Rattus norvegicus Hscb, HscB mitochondrial iron-sulfur cluster co-chaperone

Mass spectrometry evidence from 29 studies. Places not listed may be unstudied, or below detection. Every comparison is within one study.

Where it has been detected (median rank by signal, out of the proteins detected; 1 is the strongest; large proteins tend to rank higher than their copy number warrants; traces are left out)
• kidney tubules  #1600 of 5900 (1 study)
• nucleus accumbens  #1600 of 5900 (2 studies, 1100 to 2100)
• glomerulus  #2000 of 6200 (1 study)
• frontal cortex  #2100 of 4800 (1 study)
• heart  #2500 of 6400 (3 studies, 1900 to 2600)
• hippocampus  #3000 of 8000 (3 studies, 2900 to 3300)
• atrial cardiomyocytes  #2400 of 4400 (1 study)
• liver  #2800 of 5900 (2 studies, 1600 to 4000)
• spermatids  #2500 of 4200 (1 study)
• heart left ventricle  #2300 of 3400 (3 studies, 2000 to 2300)
• spermatocytes  #2600 of 4300 (1 study)
• PC12 cells  #2500 of 3900 (1 study)
• right ventricle  #3000 of 5300 (1 study)
• cerebellar white matter  #3000 of 4900 (1 study)
• kidney  #3800 of 7600 (2 studies, 3700 to 3800)
• cardiomyocytes  #3000 of 4700 (2 studies, 2200 to 3800)
• Sertoli cells  #2900 of 4400 (1 study)
• left ventricle  #3200 of 5400 (1 study)
• cultured neuronal cells  #3600 of 6300 (1 study)
• submandibular gland  #3100 of 4700 (1 study)
• spinal cord  #3900 of 7100 (1 study)
• bone marrow mesenchymal stromal cells  #4000 of 7300 (1 study)
• left atrium  #3600 of 5600 (1 study)
• right atrium  #3600 of 5700 (1 study)
• cerebellum molecular layer  #3400 of 5100 (1 study)
• neurointermediate lobe of pituitary  #4000 of 7000 (1 study)
• primitive heart tube  #4200 of 7100 (1 study)
• heart primordium  #4800 of 7200 (1 study)
• INS-1E cells  #7000 of 10000 (1 study)